# Danio rerio Crystallin, gamma S2 (crygs2)

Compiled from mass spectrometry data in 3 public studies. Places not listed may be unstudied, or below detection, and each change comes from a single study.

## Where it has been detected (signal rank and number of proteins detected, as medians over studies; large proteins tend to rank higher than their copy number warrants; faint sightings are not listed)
- eye; no. 14 of 1700 (2 studies, 6 to 21)

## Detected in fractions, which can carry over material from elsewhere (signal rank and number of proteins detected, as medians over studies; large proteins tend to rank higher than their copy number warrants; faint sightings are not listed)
- lens, cortex; no. 8 of 1600 (1 study)
- lens, nucleus; no. 11 of 1500 (1 study)